Atp9a Probable phospholipid-transporting ATPase IIA in Mus musculus [O70228]

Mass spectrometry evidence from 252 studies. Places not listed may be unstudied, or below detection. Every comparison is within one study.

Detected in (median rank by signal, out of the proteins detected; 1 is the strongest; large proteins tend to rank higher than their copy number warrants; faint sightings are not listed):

EpH4 cells	no. 250 of 1800 (1 study)
left atrium	no. 680 of 5500 (1 study)
thalamus	no. 890 of 8800 (1 study)
hippocampal neurons	no. 1100 of 7300 (2 studies, 880 to 1300)
right atrium	no. 1200 of 5500 (1 study)
cortical neurons (Mus musculus with West Nile virus)	no. 1200 of 4800 (1 study)
dorsal root ganglion	no. 1500 of 7900 (3 studies, 940 to 2300)
lacrimal gland	no. 670 of 1500 (1 study)
cultured hippocampal neurons	no. 1400 of 4400 (1 study)
pancreatic islets	no. 1800 of 7200 (4 studies, 1200 to 2500)
right ventricle	no. 1600 of 5100 (1 study)
cortical GFP-negative cells	no. 1500 of 4700 (1 study)
saliva	no. 1100 of 2200 (1 study)
cortical neurons	no. 1600 of 5200 (8 studies, middle half 1400 to 2000)
gonadal white adipocytes	no. 2000 of 7600 (1 study)
prefrontal cortex	no. 1700 of 5600 (4 studies, 1400 to 2100)
brain	no. 1900 of 5800 (33 studies, middle half 1300 to 2300)
retina	no. 2100 of 6700 (4 studies, 2000 to 3500)
primary neurons	no. 2400 of 9200 (1 study)
submandibular gland	no. 1600 of 3900 (1 study)
sublingual gland	no. 1600 of 3900 (1 study)
mixed forebrain culture	no. 1500 of 3300 (1 study)
intestinal epithelial cells	no. 2300 of 7300 (1 study)
spinal cord	no. 2000 of 5300 (2 studies, 1500 to 2600)
hippocampus	no. 2000 of 4800 (30 studies, middle half 1600 to 2300)
cerebellum	no. 2200 of 6000 (7 studies, 1200 to 2600)
forebrain excitatory neurons	no. 2000 of 4700 (1 study)
forebrain	no. 2500 of 7600 (1 study)
colon epithelial cells	no. 2500 of 6800 (3 studies, 1800 to 3600)
hypothalamus	no. 2400 of 6300 (5 studies, 1800 to 3000)
B16 cells	no. 2200 of 5600 (1 study)
oocytes	no. 1800 of 3600 (4 studies, 900 to 3200)
cortico-hippocampal neurons	no. 1900 of 3800 (1 study)
mini-oocytes	no. 2400 of 6000 (1 study)
kidney tubules	no. 2400 of 6100 (2 studies, 1700 to 3100)
cerebral cortex	no. 2200 of 5000 (13 studies, middle half 1600 to 2600)
small intestine epithelium	no. 2100 of 4900 (1 study)
corpus callosum	no. 2200 of 5100 (2 studies, 1900 to 2500)
colon epithelium (Mus musculus with Citrobacter rodentium)	no. 2500 of 6300 (1 study)
pelvis	no. 2400 of 6100 (1 study)
kidney glomerulus	no. 3000 of 8800 (1 study)
subcutaneous adipose tissue	no. 3000 of 8700 (1 study)
brainstem	no. 2300 of 5000 (2 studies, 1600 to 3000)
paw skin	no. 2700 of 6900 (2 studies, 2300 to 3200)
visceral adipose tissue	no. 2700 of 6300 (2 studies, 2300 to 3100)
cortical cultures (Mus musculus with Human alphaherpesvirus 1)	no. 2200 of 4100 (1 study)
medial prefrontal cortex	no. 1700 of 2400 (1 study)
hepatocytes	no. 3000 of 7700 (2 studies, 2500 to 3400)
olfactory bulb	no. 2300 of 4800 (2 studies, 1700 to 2900)
MII oocytes	no. 2500 of 5200 (3 studies, 1500 to 3200)
nucleus pulposus	no. 2300 of 4300 (1 study)
full-grown oocytes	no. 2200 of 3800 (2 studies, 2100 to 2300)
cortex	no. 2600 of 5400 (2 studies, 2400 to 2800)
late 2-cell embryo	no. 2600 of 5200 (2 studies, 1900 to 3300)
B16-F10 cells	no. 3100 of 7400 (1 study)
Paneth cells	no. 2400 of 4600 (1 study)
pericytes	no. 2600 of 5000 (1 study)
inhibitory forebrain neurons	no. 2200 of 3800 (1 study)
striatum	no. 2800 of 5700 (7 studies, 1100 to 3100)
neural retina	no. 2900 of 6200 (2 studies, 2400 to 3300)
cardiomyocytes	no. 2800 of 5800 (2 studies, 2700 to 3000)
cortical cultures	no. 2400 of 4200 (1 study)
sperm	no. 2400 of 4200 (1 study)
midbrain	no. 2700 of 5100 (1 study)
late 1-cell embryo	no. 2700 of 5200 (2 studies, 2100 to 3300)
glomerular endothelial cells	no. 2400 of 4000 (1 study)
Paneth cells (Mus musculus with Salmonella enterica)	no. 2600 of 4600 (1 study)
brown adipose tissue	no. 3000 of 6000 (4 studies, 1500 to 3800)
sciatic nerve	no. 3100 of 6700 (4 studies, 2600 to 3700)
adipose tissue	no. 3100 of 6500 (1 study)
jejunum	no. 3400 of 7600 (2 studies, 2500 to 4300)
stomach	no. 3400 of 7700 (3 studies, 3100 to 4900)
proximal colon	no. 3000 of 5900 (1 study)
glomerulus	no. 3100 of 6100 (3 studies, 2200 to 3500)
dentate gyrus	no. 2800 of 4700 (1 study)
distal colon	no. 3200 of 6000 (1 study)
heart	no. 3100 of 5400 (8 studies, middle half 2600 to 3300)
colon	no. 3900 of 8800 (3 studies, 2500 to 4300)
ileum	no. 3400 of 6100 (1 study)
gonadal adipose tissue	no. 3400 of 6400 (1 study)
lung	no. 3600 of 7000 (7 studies, 3000 to 4400)
brain endothelial cells	no. 3700 of 7200 (1 study)
liver	no. 3600 of 6900 (18 studies, middle half 3100 to 4400)
cancer-associated fibroblasts	no. 3300 of 5500 (1 study)
thoracic aorta	no. 4000 of 7900 (1 study)
embryonic stem cells	no. 3700 of 6800 (3 studies, 440 to 5000)
subcutaneous white adipose tissue	no. 3600 of 6100 (3 studies, 2800 to 4300)
nucleus accumbens	no. 3500 of 5400 (1 study)
pancreas	no. 4100 of 7400 (2 studies, 3300 to 4800)
large intestine	no. 4000 of 7300 (1 study)
femur	no. 3800 of 6200 (1 study)
kidney	no. 3700 of 5900 (9 studies, middle half 3300 to 4000)
epididymal white adipose tissue	no. 3300 of 4800 (3 studies, 2500 to 3400)
spermatogonia	no. 4100 of 7300 (1 study)
MIN6 cells	no. 4500 of 8300 (1 study)
podocytes	no. 4300 of 7400 (1 study)
astrocytes	no. 4000 of 6400 (2 studies, 3400 to 4700)
lung tumor	no. 3800 of 5500 (1 study)
cortical astrocytes	no. 4300 of 6500 (1 study)
small intestine	no. 4400 of 6900 (1 study)
testis	no. 4800 of 7800 (2 studies, 4300 to 5200)
intestine	no. 4800 of 7800 (2 studies, 4200 to 5500)
neuroblastoma tumor	no. 5100 of 8200 (2 studies, 3800 to 6300)
spleen	no. 4500 of 6600 (1 study)
embryo head	no. 4800 of 7400 (1 study)
glomeruli	no. 5600 of 9700 (1 study)
ovary	no. 5200 of 7900 (1 study)
hepatoma cells	no. 6000 of 8600 (1 study)

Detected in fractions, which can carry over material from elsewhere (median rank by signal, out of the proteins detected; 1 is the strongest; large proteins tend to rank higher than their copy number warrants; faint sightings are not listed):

brain, membranes	no. 390 of 4300 (2 studies, 320 to 460)
brain, extracellular vesicles	no. 380 of 3700 (1 study)
hippocampus, autophagic vesicles	no. 480 of 1800 (1 study)
adipocytes, extracellular vesicles	no. 480 of 1800 (1 study)
forebrain, integral membranes	no. 520 of 1900 (1 study)
spinal cord, insoluble fraction	no. 930 of 3800 (1 study)
cerebral cortex, synaptoneurosomes	no. 1500 of 8600 (1 study)
retina, membranes	no. 1200 of 4200 (1 study)
brain and spinal cord, myelin	no. 1300 of 4400 (1 study)
hippocampus, synaptosomes	no. 1500 of 5000 (1 study)

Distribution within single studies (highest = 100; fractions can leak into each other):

brain 100, kidney 37, liver 30
brain 100, liver 51, kidney 44
brain 100, lung 62, stomach 50, gonadal adipose tissue 45, down to bone marrow 20
dorsal spinal cord 100, dorsal root ganglion 88, paw skin 85, sciatic nerve 42
fractions of 4T1 cells: 2800 g pellet 100, large extracellular vesicles 51, blebbisomes 47, motile vesicles 41, down to small extracellular vesicles 38

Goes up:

laser-microdissected brain tissue regions of mice | amyloid plaques of APPPS1-21 mice vs regions of non-transgenic littermates | 5.7× (n=6)
mouse CCE embryonic stem cells | Lsd1 knockout vs wild type | 2.5× (n=4)
NP-40 soluble fraction of left ventricles of 14-17 week old mice | Rbm20 R636Q knock-in vs wild type | 1.4× (n=6)
inguinal white adipose tissue of adult male C57BL/6J mice | high-fat diet-induced obesity vs chow-fed control | 2.3× (n=5)
kidney of male mice | ischemia-reperfusion injury vs sham, both on control diet | 1.6× (n=3)
liver of adult male mice | fast food-mimicking diet vs low-fat diet, both at 22 °C for 24 weeks | 1.7× (n=6)
CD11b-positive microglia isolated from cerebrum of mice | APP NL-G-F knock-in vs wild type, 12 months old | 3.9× (n=3)
neocortex lysate of CD-1 mice | E15.5 vs E14 | 4.5× (n=3)
oocytes isolated from mouse ovaries | postnatal day 5 vs day 2 | 2.6× (n=6)
neural retina of mice | AdipoR1 knockout vs wild type | quantified only in AdipoR1 KO retina (n=6)
sorted male germ cells from mouse testis | zygotene vs leptotene spermatocytes | 5.7× (n=3)

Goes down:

decellularized extracellular matrix of colon from mice | DSS colitis day 10 vs healthy | 2.5× (n=5)
decellularized extracellular matrix of colon from mice | DSS colitis day 80 vs healthy | 2× (n=5)
mouse CCE embryonic stem cells | wild-type LSD1 rescue vs Lsd1 knockout | 2.4× (n=4)
mouse CCE embryonic stem cells | catalytic-mutant LSD1 (A540E/K662A) rescue vs Lsd1 knockout | 2.1× (n=4)
medium conditioned for 24 h by gonadal white adipose tissue adipocytes from high-fat-diet-fed mice | medium from Atg7 knockout adipocytes vs medium from wild type adipocytes, both on high-fat diet | 1.9× (n=4)
heart tissue of mice | heterozygous Chchd10 mutant knock-in vs wild type | 1.3× (n=4)
livers of adult female mice after 24 h fasting | hepatocyte Tsc1 knockout with RagA GTP vs wild type | 1.5× (n=4)
allograft tumors of mouse melanoma cells grown in C57BL/6 mice | Ndufs4 knockout vs non-targeting control | 1.5× (n=4)

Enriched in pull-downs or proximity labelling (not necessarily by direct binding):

streptavidin pull-downs of biotinylated proteins from isolated cortical blood vessels of adult mice with astrocyte-specific AAV expression | astrocyte TurboID endfoot pull-down vs tdTomato control pull-down, both PBS-injected | quantified only in TurboID PBS (n=3)
streptavidin pull-downs of biotinylated proteins from isolated cortical blood vessels of adult mice with astrocyte-specific AAV expression | astrocyte TurboID endfoot pull-down vs tdTomato control pull-down, both LPS-injected | quantified only in TurboID LPS (n=3)
lysosome immunoprecipitates from liver of adult mice | LysoTag (L+) lysosome IP vs control (L-) IP | 46× (n=3)
immunoprecipitates from mouse olfactory bulb extract | anti-α1 IP vs anti-Gria2/3 control IP | 2× (n=4)

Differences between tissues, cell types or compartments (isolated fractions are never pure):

laser-microdissected brain tissue regions of mice | amyloid plaques vs adjacent tissue, in APPPS1-21 mice | 3.3× higher (n=6)
Mus musculus | brain capillary fraction vs whole brain lysate | 4× lower (n=4)
Mus musculus | GFP-positive interneurons vs GFP-negative cells, both sham | 4.7× lower (n=6)
Mus musculus | kidney vs brain | 2.7× lower (n=2)
Mus musculus | kidney vs brain | 2.3× lower (n=2)
Mus musculus | liver vs brain | 3.3× lower (n=2)
Mus musculus | liver vs brain | 2× lower (n=2)